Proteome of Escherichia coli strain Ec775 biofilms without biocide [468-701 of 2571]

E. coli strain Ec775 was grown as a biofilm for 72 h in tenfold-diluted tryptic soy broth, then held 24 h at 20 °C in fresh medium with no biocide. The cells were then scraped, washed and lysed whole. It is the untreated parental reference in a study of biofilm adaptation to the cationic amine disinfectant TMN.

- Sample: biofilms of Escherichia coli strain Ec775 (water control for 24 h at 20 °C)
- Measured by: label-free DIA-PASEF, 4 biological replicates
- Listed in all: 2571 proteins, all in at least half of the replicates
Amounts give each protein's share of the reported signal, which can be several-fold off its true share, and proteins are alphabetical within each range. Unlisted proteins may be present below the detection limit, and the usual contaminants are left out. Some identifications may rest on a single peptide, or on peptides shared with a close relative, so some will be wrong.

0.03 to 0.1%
gene_name	accession	description
accA	P0ABD5	Acetyl-coenzyme A carboxylase carboxyl transferase subunit alpha
aceB	P08997	Malate synthase A
acnA	P25516	Aconitate hydratase A
actP	P32705	Cation/acetate symporter ActP
agaR	P0ACK2	Putative aga operon transcriptional repressor
ansB	P00805	L-asparaginase 2
argD	P18335	Acetylornithine/succinyldiaminopimelate aminotransferase
argS	P11875	Arginine--tRNA ligase
aroB	P07639	3-dehydroquinate synthase
aroE	P15770	Shikimate dehydrogenase (NADP(+))
artI	P30859	Putative ABC transporter arginine-binding protein 2
astB	P76216	N-succinylarginine dihydrolase
atpH	P0ABA4	ATP synthase subunit delta
bcsB	P37652	Cyclic di-GMP-binding protein
btuE	P06610	Thioredoxin/glutathione peroxidase BtuE
cdd	P0ABF6	Cytidine deaminase
csgC	P52107	Curli assembly protein CsgC
cspI	P0A986	Cold shock-like protein CspI
cysH	P17854	Phosphoadenosine 5'-phosphosulfate reductase
cysI	P17846	Sulfite reductase [NADPH] hemoprotein beta-component
ddlB	P07862	D-alanine--D-alanine ligase B
engB	P0A6P7	Probable GTP-binding protein EngB
erpA	P0ACC3	Iron-sulfur cluster insertion protein ErpA
fabD	P0AAI9	Malonyl CoA-acyl carrier protein transacylase
fadB	P21177	Fatty acid oxidation complex subunit alpha
fadD	P69451	Long-chain-fatty-acid--CoA ligase
fadE	Q47146	Acyl-coenzyme A dehydrogenase
fadR	P0A8V6	Fatty acid metabolism regulator protein
ffh	P0AGD7	Signal recognition particle protein
fic	P20605	Probable protein adenylyltransferase Fic
fmt	P23882	Methionyl-tRNA formyltransferase
folP	P0AC13	Dihydropteroate synthase
gcd	P15877	Quinoprotein glucose dehydrogenase
gcvP	P33195	Glycine dehydrogenase (decarboxylating)
ggt	P18956	Glutathione hydrolase proenzyme
glcB	P37330	Malate synthase G
glgA	P0A6U8	Glycogen synthase
glgC	P0A6V1	Glucose-1-phosphate adenylyltransferase
glmU	P0ACC7	Bifunctional protein GlmU
glnQ	P10346	Glutamine transport ATP-binding protein GlnQ
glnS	P00962	Glutamine--tRNA ligase
glpD	P13035	Aerobic glycerol-3-phosphate dehydrogenase
gltL	P0AAG3	Glutamate/aspartate import ATP-binding protein GltL
gmhB	P63228	D-glycero-beta-D-manno-heptose-1,7-bisphosphate 7-phosphatase
gmk	P60546	Guanylate kinase
gnsB	P77695	Protein GnsB
guaC	P60560	GMP reductase
hemX	P09127	Protein HemX
hslO	P0A6Y5	33 kDa chaperonin
ispG	P62620	4-hydroxy-3-methylbut-2-en-1-yl diphosphate synthase (flavodoxin)
katE	P21179	Catalase HPII
katG	P13029	Catalase-peroxidase
kdgR	P76268	HTH-type transcriptional regulator KdgR
loiP	P25894	Metalloprotease LoiP
lolB	P61320	Outer-membrane lipoprotein LolB
malP	P00490	Maltodextrin phosphorylase
mdoG	P33136	Glucans biosynthesis protein G
metH	P13009	Methionine synthase
mlaD	P64604	Intermembrane phospholipid transport system binding protein MlaD
moaB	P0AEZ9	Molybdenum cofactor biosynthesis protein B
mog	P0AF03	Molybdopterin adenylyltransferase
mscL	P0A742	Large-conductance mechanosensitive channel
murA	P0A749	UDP-N-acetylglucosamine 1-carboxyvinyltransferase
nagD	P0AF24	Ribonucleotide monophosphatase NagD
nagE	P09323	PTS system N-acetylglucosamine-specific EIICBA component
narY	P19318	Respiratory nitrate reductase 2 beta chain
ndh	P00393	Type II NADH:quinone oxidoreductase
nrdR	P0A8D0	Transcriptional repressor NrdR
nuoB	P0AFC7	NADH-quinone oxidoreductase subunit B
nuoF	P31979	NADH-quinone oxidoreductase subunit F
obgE	P42641	GTPase ObgE/CgtA
panC	P31663	Pantothenate synthetase
pdxB	P05459	Erythronate-4-phosphate dehydrogenase
pdxI	P25906	Pyridoxine 4-dehydrogenase
pflA	P0A9N4	Pyruvate formate-lyase 1-activating enzyme
pgm	P36938	Phosphoglucomutase
pheA	P0A9J8	Bifunctional chorismate mutase/prephenate dehydratase
phoP	P23836	Transcriptional regulatory protein PhoP
pmbA	P0AFK0	Metalloprotease PmbA
polA	P00582	DNA polymerase I
prc	P23865	Tail-specific protease
prfB	P07012	Peptide chain release factor RF2
prfC	P0A7I4	Peptide chain release factor RF3
psd	P0A8K1	Phosphatidylserine decarboxylase proenzyme
pstS	P0AG82	Phosphate-binding protein PstS
purE	P0AG18	N5-carboxyaminoimidazole ribonucleotide mutase
purK	P09029	N5-carboxyaminoimidazole ribonucleotide synthase
purR	P0ACP7	HTH-type transcriptional repressor PurR
putA	P09546	Bifunctional protein PutA
pyrC	P05020	Dihydroorotase
pyrF	P08244	Orotidine 5'-phosphate decarboxylase
pyrH	P0A7E9	Uridylate kinase
rcnB	P64534	Nickel/cobalt homeostasis protein RcnB
rfbA	P37744	Glucose-1-phosphate thymidylyltransferase 1
rfbB	P37759	dTDP-glucose 4,6-dehydratase 1
rhlE	P25888	ATP-dependent RNA helicase RhlE
ribC	P0AFU8	Riboflavin synthase
ribE	P61714	6,7-dimethyl-8-ribityllumazine synthase
rlmB	P63177	23S rRNA (guanosine-2'-O-)-methyltransferase RlmB
rlmG	P42596	Ribosomal RNA large subunit methyltransferase G
rlmN	P36979	Dual-specificity RNA methyltransferase RlmN
rlpA	P10100	Endolytic peptidoglycan transglycosylase RlpA
rnb	P30850	Exoribonuclease 2
rnr	P21499	Ribonuclease R
rob	P0ACI0	Right origin-binding protein
rodZ	P27434	Cytoskeleton protein RodZ
roxA	P27431	Ribosomal protein uL16 3-hydroxylase
rsfS	P0AAT6	Ribosomal silencing factor RsfS
rsuA	P0AA43	Ribosomal small subunit pseudouridine synthase A
sdaA	P16095	L-serine dehydratase 1
secA	P10408	Protein translocase subunit SecA
secB	P0AG86	Protein-export protein SecB
secF	P0AG93	Protein translocase subunit SecF
sodC	P0AGD1	Superoxide dismutase [Cu-Zn]
speB	P60651	Agmatinase
sspB	P0AFZ3	Stringent starvation protein B
tas	P0A9T4	Protein tas
tdcF	P0AGL2	Putative reactive intermediate deaminase TdcF
tldD	P0AGG8	Metalloprotease TldD
tolQ	P0ABU9	Tol-Pal system protein TolQ
trmJ	P0AE01	tRNA (cytidine/uridine-2'-O-)-methyltransferase TrmJ
trxB	P0A9P4	Thioredoxin reductase
tsx	P0A927	Nucleoside-specific channel-forming protein Tsx
tyrB	P04693	Aromatic-amino-acid aminotransferase
xthA	P09030	Exodeoxyribonuclease III
yajG	P0ADA5	Uncharacterized lipoprotein YajG
ybcJ	P0AAS7	Putative RNA-binding protein YbcJ
ybeD	P0A8J4	UPF0250 protein YbeD
ybgS	P0AAV6	Uncharacterized protein YbgS
ybiB	P30177	Uncharacterized protein YbiB
ybiT	P0A9U3	Probable ATP-binding protein YbiT
yceD	P0AB28	Large ribosomal RNA subunit accumulation protein YceD
yceF	P0A729	7-methyl-GTP pyrophosphatase
yciN	P0AB61	Protein YciN
ydcT	P77795	Uncharacterized ABC transporter ATP-binding protein YdcT
yeaH	P76235	UPF0229 protein YeaH
yeeN	P0A8A2	Probable transcriptional regulatory protein YeeN
yeeZ	P0AD12	Protein YeeZ
yegP	P76402	UPF0339 protein YegP
yfcH	P77775	Epimerase family protein YfcH
yfgM	P76576	Ancillary SecYEG translocon subunit
yggN	P0ADS9	Uncharacterized protein YggN
yggX	P0A8P3	Probable Fe(2+)-trafficking protein
yghU	Q46845	Disulfide-bond oxidoreductase YghU
yicC	P23839	Endoribonuclease YicC
yihU	P0A9V8	3-sulfolactaldehyde reductase
yiiM	P32157	Protein YiiM
yjcH	P0AF54	Inner membrane protein YjcH
yjdM	P0AFJ1	Protein YjdM
yjgH	P39332	RutC family protein YjgH
ymdB	P0A8D6	O-acetyl-ADP-ribose deacetylase
yqjG	P42620	Glutathionyl-hydroquinone reductase YqjG

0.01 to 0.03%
gene	accession	protein_name
amyA	P26612	Cytoplasmic alpha-amylase
aroF	P00888	Phospho-2-dehydro-3-deoxyheptonate aldolase, Tyr-sensitive
astE	P76215	Succinylglutamate desuccinylase
can	P61517	Carbonic anhydrase 2
chaB	P0AE63	Putative cation transport regulator ChaB
cmk	P0A6I0	Cytidylate kinase
cnoX	P77395	Chaperedoxin
corA	P0ABI4	Magnesium transport protein CorA
dcuA	P0ABN5	C4-dicarboxylate transporter DcuA
ddlA	P0A6J8	D-alanine--D-alanine ligase A
dld	P06149	Quinone-dependent D-lactate dehydrogenase
dosP	P76129	Oxygen sensor protein DosP
dsbC	P0AEG6	Thiol:disulfide interchange protein DsbC
efeO	P0AB24	Iron uptake system component EfeO
fabZ	P0A6Q6	3-hydroxyacyl-[acyl-carrier-protein] dehydratase FabZ
fbaB	P0A991	Fructose-bisphosphate aldolase class 1
glaH	P76621	Glutarate 2-hydroxylase
glgP	P0AC86	Glycogen phosphorylase
glk	P0A6V8	Glucokinase
glmM	P31120	Phosphoglucosamine mutase
glyQ	P00960	Glycine--tRNA ligase alpha subunit
gor	P06715	Glutathione reductase
hemB	P0ACB2	Delta-aminolevulinic acid dehydratase
htpX	P23894	Protease HtpX
hupB	P0ACF4	DNA-binding protein HU-beta
ilvC	P05793	Ketol-acid reductoisomerase (NADP(+))
ilvH	P00894	Acetolactate synthase isozyme 3 small subunit
lipA	P60716	Lipoyl synthase
lpoB	P0AB38	Penicillin-binding protein activator LpoB
lptD	P31554	LPS-assembly protein LptD
maeA	P26616	NAD-dependent malic enzyme
maeB	P76558	NADP-dependent malic enzyme
malM	P03841	Maltose operon periplasmic protein
mrp	P0AF08	Iron-sulfur cluster carrier protein
msbA	P60752	ATP-dependent lipid A-core flippase
mscS	P0C0S1	Small-conductance mechanosensitive channel
msrC	P76270	Free methionine-R-sulfoxide reductase
mtlD	P09424	Mannitol-1-phosphate 5-dehydrogenase
nadE	P18843	NH(3)-dependent NAD(+) synthetase
narG	P09152	Respiratory nitrate reductase 1 alpha chain
narZ	P19319	Respiratory nitrate reductase 2 alpha chain
nemA	P77258	N-ethylmaleimide reductase
pdxJ	P0A794	Pyridoxine 5'-phosphate synthase
pepA	P68767	Cytosol aminopeptidase
pepT	P29745	Peptidase T
pntA	P07001	NAD(P) transhydrogenase subunit alpha
potD	P0AFK9	Spermidine/putrescine-binding periplasmic protein
ppiA	P0AFL3	Peptidyl-prolyl cis-trans isomerase A
pyrE	P0A7E3	Orotate phosphoribosyltransferase
queD	P65870	6-carboxy-5,6,7,8-tetrahydropterin synthase
queF	Q46920	NADPH-dependent 7-cyano-7-deazaguanine reductase
rdgB	P52061	dITP/XTP pyrophosphatase
rimM	P0A7X6	Ribosome maturation factor RimM
rimP	P0A8A8	Ribosome maturation factor RimP
rlmE	P0C0R7	Ribosomal RNA large subunit methyltransferase E
rpe	P0AG07	Ribulose-phosphate 3-epimerase
slyA	P0A8W2	Transcriptional regulator SlyA
smpB	P0A832	SsrA-binding protein
sohB	P0AG14	Probable protease SohB
sufC	P77499	Probable ATP-dependent transporter SufC
tolR	P0ABV6	Tol-Pal system protein TolR
ubiE	P0A887	Ubiquinone/menaquinone biosynthesis C-methyltransferase UbiE
udk	P0A8F4	Uridine kinase
ugpB	P0AG80	sn-glycerol-3-phosphate-binding periplasmic protein UgpB
ushA	P07024	Protein UshA
uvrA	P0A698	UvrABC system protein A
yagU	P0AAA1	Inner membrane protein YagU
ybeL	P0AAT9	Uncharacterized protein YbeL
yceI	P0A8X2	Protein YceI
ycgB	P29013	Uncharacterized protein YcgB
ydbK	P52647	Probable pyruvate-flavodoxin oxidoreductase
ydcH	P0ACW6	Uncharacterized protein YdcH
yebY	P64506	Uncharacterized protein YebY
yeiP	P0A6N8	Elongation factor P-like protein
yfbR	P76491	5'-deoxynucleotidase YfbR
yfcG	P77526	Disulfide-bond oxidoreductase YfcG
ygfB	P0A8C4	UPF0149 protein YgfB
ygiC	P0ADT5	Putative acid--amine ligase YgiC
ygiN	P0ADU2	Probable quinol monooxygenase YgiN
yhhX	P46853	Uncharacterized oxidoreductase YhhX
yidC	P25714	Membrane protein insertase YidC
yjbD	P32685	Uncharacterized protein YjbD